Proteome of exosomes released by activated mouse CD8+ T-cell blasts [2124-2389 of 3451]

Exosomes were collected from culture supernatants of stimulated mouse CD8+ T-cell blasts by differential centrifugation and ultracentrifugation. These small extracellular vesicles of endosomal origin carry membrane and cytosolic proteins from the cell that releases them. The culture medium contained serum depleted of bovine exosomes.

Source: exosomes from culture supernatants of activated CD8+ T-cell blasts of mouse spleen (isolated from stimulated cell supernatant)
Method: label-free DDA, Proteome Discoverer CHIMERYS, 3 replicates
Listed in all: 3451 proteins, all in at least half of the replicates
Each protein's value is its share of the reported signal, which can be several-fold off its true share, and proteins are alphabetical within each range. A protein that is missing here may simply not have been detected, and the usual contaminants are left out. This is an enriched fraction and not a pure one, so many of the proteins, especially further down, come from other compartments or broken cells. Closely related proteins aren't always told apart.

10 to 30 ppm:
Abtb3: known location: membrane; Acot2: known location: mitochondrion; Acp3: known location: secreted and cell membrane; Afm: known location: secreted; Ago2: known location: cytoplasm and p-body; Ahcyl2: known location: cytoplasm and microsome; Aifm1: known location: mitochondrion and cytoplasm; Akt1: known location: cytoplasm and nucleus; Aldh16a1; Aldh7a1: known location: cytoplasm and cytosol; Anapc4: known location: nucleus; Ankfy1: known location: cytoplasm and endosome membrane; Appl1: known location: early endosome membrane and nucleus; Aqr: known location: nucleus and nucleoplasm; Arfip1: known location: Golgi; Arih1: known location: cytoplasm and nucleus.
Atg3: known location: cytoplasm; Bag6: known location: cytoplasm and cytosol; Baz1a: known location: nucleus; Bcor: known location: nucleus; Bpnt2: known location: Golgi; Btbd1: known location: cytoplasm; Btla: known location: cell membrane; Bud31: known location: nucleus; C2cd5: known location: cytoplasmic vesicle membrane and cytoplasm; Camk2d: known location: cell membrane and sarcolemma; Cbfb: known location: nucleus; Ccar1: known location: cytoplasm and perinuclear region; Ccar2: known location: nucleus and cytoplasm; Ccdc6: known location: cytoplasm and cytoskeleton; Ccdc88b: known location: membrane and cytoplasm; Cdc5l: known location: nucleus and cytoplasm.
Cdk11b; Cfap20: known location: nucleus and cytoplasm; Cfl2: known location: nucleus and cytoplasm; Chp1: known location: nucleus and cytoplasm; Clasp1: known location: cytoplasm and cytoskeleton; Clptm1: known location: membrane; Clta: known location: cytoplasmic vesicle membrane and membrane; Cog7: known location: Golgi; Comt: known location: cytoplasm and cell membrane; Copg2: known location: cytoplasm and cytosol; Copz1: known location: cytoplasm and Golgi; Ctbp1: known location: cytoplasm and nucleus; Dap3: known location: mitochondrion; Dicer1: known location: cytoplasm; Dimt1: known location: nucleus and nucleoplasm; Dnajc9: known location: nucleus and cytoplasm.
Dnm1l: known location: cytoplasm and cytosol; Dpf2: known location: nucleus and cytoplasm; Dpm1: known location: endoplasmic reticulum; Dsp: known location: cell junction and desmosome; Eef1akmt2: known location: cytoplasm and nucleus; Ehbp1l1: known location: endosome and recycling endosome; Enah: known location: cytoplasm and cytoskeleton; Erp29: known location: endoplasmic reticulum and melanosome; Esf1: known location: nucleus and nucleolus; Etfb: known location: mitochondrion; Exoc5: known location: cytoplasm and midbody; Exoc7: known location: cytoplasm and cytosol; Fam107b; Fam234a: known location: membrane; Fau: known location: nucleus and cytoplasm; Fbxo9: known location: cytoplasm.
Fcsk; Fmnl3: known location: cytoplasm and cell membrane; Gapvd1: known location: membrane and endosome; Gclc; Gosr2: known location: Golgi and endoplasmic reticulum; Gpc1: known location: cell membrane and endosome; Gpr18: known location: cell membrane and cytoplasmic vesicle membrane; Gpsm3: known location: cytoplasm; Haspin: known location: nucleus and chromosome; Hcfc1: known location: nucleus and cytoplasm; Hdac7: known location: nucleus and cytoplasm; Hdgf: known location: nucleus and cytoplasm; Hspe1: known location: mitochondrion; Htatip2: known location: cytoplasm; Ier3ip1: known location: endoplasmic reticulum; Ifi35: known location: cytoplasm and nucleus.
Igbp1: known location: cytoplasm; Ikbkb: known location: cytoplasm and nucleus; Il3ra: known location: cell membrane and endomembrane system; Il4r: known location: cell membrane and secreted; Irgm2: known location: cytoplasmic vesicle membrane and Golgi; Itga2: known location: membrane; Kdm1a: known location: nucleus and chromosome; Klrd1: known location: cell membrane; Krr1: known location: nucleus and nucleolus; Lamtor1: known location: lysosome and late endosome membrane; Lamtor3: known location: late endosome membrane; Lrch1: known location: cytoplasm; Lrp6: known location: cell membrane and endoplasmic reticulum; Lrrc40; Lsm12: known location: cytoplasm; Lsm3: known location: nucleus.
Macf1: known location: cytoplasm and cytoskeleton; Maff: known location: nucleus; Malt1: known location: cytoplasm and perinuclear region; Man1a2: known location: Golgi; Man2b2: known location: secreted; Map1lc3b: known location: cytoplasmic vesicle and autophagosome membrane; Map2k5: known location: cytoplasm; Mblac2: known location: endoplasmic reticulum and cell membrane; Mesd: known location: endoplasmic reticulum; Mfsd2a: known location: cell membrane and endoplasmic reticulum; Mios: known location: lysosome; Mob2: known location: nucleus and cytoplasm; Mtr: known location: cytoplasm; Mug2: known location: secreted; Mvb12b: known location: endosome and late endosome membrane; Myo10: known location: cytoplasm and cytosol.
Naa20: known location: cytoplasm and nucleus; Ncapd3: known location: nucleus; Ncbp1: known location: nucleus and cytoplasm; Ndufa5: known location: mitochondrion; Nif3l1: known location: cytoplasm and nucleus; Nipsnap2: known location: mitochondrion and cytoplasm; Noc3l: known location: nucleus and nucleolus; Nol6: known location: nucleus and nucleolus; Nol9: known location: nucleus and nucleolus; Nomo1: known location: endoplasmic reticulum; Nt5c3b: known location: cytoplasm; Nt5dc1; Nucb1: known location: Golgi and cytoplasm; Nudt16: known location: nucleus and nucleolus; Nudt16l1: known location: nucleus; Nup43: known location: chromosome and centromere.
Ogdh: known location: mitochondrion and nucleus; Oxct1: known location: mitochondrion; T-cell receptor beta chain V region LB2 (P04212); Pacc1: known location: cell membrane; Pafah1b2: known location: cytoplasm; Pafah1b3: known location: cytoplasm; Paip2b; Pank4: known location: cytoplasm; Pard6b: known location: cytoplasm and cell membrane; Parp14: known location: nucleus and cytoplasm; Parp9: known location: cytoplasm and cytosol; Pcmt1: known location: cytoplasm and cytosol; Pgrmc2: known location: membrane and nucleus; Phf5a: known location: nucleus; Phip: known location: nucleus; Phykpl: known location: mitochondrion.
Pitrm1: known location: mitochondrion; Pkp2: known location: nucleus and cell junction; Plk1: known location: nucleus and chromosome; Plpbp; Plrg1: known location: nucleus; Plxna1: known location: cell membrane; Polr1c: known location: nucleus and cytoplasm; Ppic: known location: cytoplasm; Ppm1h: known location: nucleus and cytoplasm; Ppp2r5c: known location: nucleus and chromosome; Ppp4c: known location: cytoplasm and nucleus; Pptc7: known location: mitochondrion; Prex1: known location: cytoplasm and cytosol; Prim1; Prim2; Prkar2a: known location: cytoplasm and cell membrane.
Prkcsh: known location: endoplasmic reticulum; Prpf3: known location: nucleus; Psmg4; Ptcd3: known location: mitochondrion; Ptpn2: known location: endoplasmic reticulum and nucleus; Ptprs: known location: cell membrane and cell projection; Pus7: known location: nucleus; Pwp2: known location: nucleus and nucleolus; Pycr3: known location: cytoplasm; Pyhin1: known location: nucleus; Rab19: known location: cell membrane; Rbbp6: known location: nucleus and nucleolus; Rbm45: known location: cytoplasm and nucleus; Rhot1: known location: mitochondrion; Ric8a: known location: cytoplasm and cell cortex; Ripk1: known location: cytoplasm and cell membrane.
Rnf31: known location: cytoplasm; Rpa2: known location: nucleus and pml body; Rpa3: known location: nucleus; Samd9l: known location: early endosome and mitochondrion; Samm50: known location: mitochondrion and cytoplasm; Sart1: known location: nucleus; Seh1l: known location: chromosome and centromere; Selenot: known location: endoplasmic reticulum; Serping1: known location: secreted; Setd1a: known location: nucleus and chromosome; Shoc2: known location: cytoplasm and nucleus; Slc12a4: known location: cell membrane; Slc19a2: known location: cell membrane; Slc26a2: known location: cell membrane and apical cell membrane; Slc28a2: known location: membrane and apicolateral cell membrane; Slc29a2: known location: apical cell membrane and basolateral cell membrane.
Slc44a1: known location: cell membrane and mitochondrion; Slco3a1: known location: basolateral cell membrane and apical cell membrane; Smg8; Smu1: known location: cytoplasm and nucleus; Snx3: known location: early endosome and cytoplasmic vesicle; Sod2: known location: mitochondrion; Spc25: known location: nucleus and chromosome; Srp14: known location: cytoplasm; Stag2: known location: nucleus and chromosome; Stau1: known location: cytoplasm and rough endoplasmic reticulum; Stk17b: known location: nucleus and cell membrane; Stt3b: known location: endoplasmic reticulum; Stx12: known location: endosome membrane and Golgi; Stx5: known location: endoplasmic reticulum and Golgi; Sucla2: known location: mitochondrion; Swi5: known location: nucleus.
Tbc1d2b: known location: early endosome; Tex2: known location: endoplasmic reticulum and nucleus; Tial1: known location: nucleus and cytoplasm; Timm44: known location: mitochondrion; Tiprl: known location: cytoplasm; Tmem9b: known location: lysosome and early endosome membrane; Tmx1: known location: endoplasmic reticulum and mitochondrion; Tmx3: known location: endoplasmic reticulum; Tnfaip8l2: known location: cytoplasm and nucleus; Tomm40: known location: mitochondrion; Tra2a: known location: nucleus; Traf2: known location: cytoplasm; Trappc3: known location: Golgi and endoplasmic reticulum; Trappc4: known location: postsynaptic cell membrane and Golgi; Trim27: known location: nucleus and cytoplasm; Trmt61a: known location: nucleus.
Tubb6: known location: cytoplasm and cytoskeleton; Ubxn1: known location: cytoplasm; Usp19: known location: endoplasmic reticulum; Utp14a: known location: nucleus and nucleolus; Vcl: known location: cell membrane and cell junction; Virma: known location: nucleus and nucleoplasm; Wdfy1: known location: early endosome; Wdr26: known location: cytoplasm and nucleus; Wdr3: known location: nucleus and nucleolus; Wdr82: known location: nucleus and chromosome; Wnk1: known location: cytoplasm and nucleus; Xpo4: known location: cytoplasm and nucleus; Xpot: known location: nucleus and cytoplasm; Xpr1: known location: cell membrane; Yars2: known location: mitochondrion; Ythdf2: known location: cytoplasm and cytosol.

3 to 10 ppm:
Actr8: known location: nucleus and chromosome; Atad2: known location: nucleus; Cdc73: known location: nucleus; Cmip: known location: nucleus and cytoplasm; Dis3: known location: cytoplasm and nucleus; Edc4: known location: cytoplasm and p-body; Fgl2: known location: secreted; Fosl1: known location: nucleus; Gba1: known location: lysosome; Gorasp2: known location: Golgi and endoplasmic reticulum; Gpx3: known location: secreted; H1-3: known location: nucleus and chromosome; Heatr3; Imp3: known location: nucleus and nucleolus; Luc7l2: known location: nucleus and nucleoplasm; Nsa2: known location: nucleus and nucleolus; Nup214: known location: nucleus and nuclear pore complex; Nup62: known location: nucleus and nuclear pore complex; Pip4k2b: known location: endoplasmic reticulum and cell membrane; Prkch: known location: cytoplasm; Rrp1b: known location: nucleus and nucleolus.
Ska1: known location: cytoplasm and cytoskeleton; Smarcd1: known location: nucleus; Thrap3: known location: nucleus and nucleoplasm; Trappc1: known location: Golgi and endoplasmic reticulum; Zmiz2: known location: nucleus.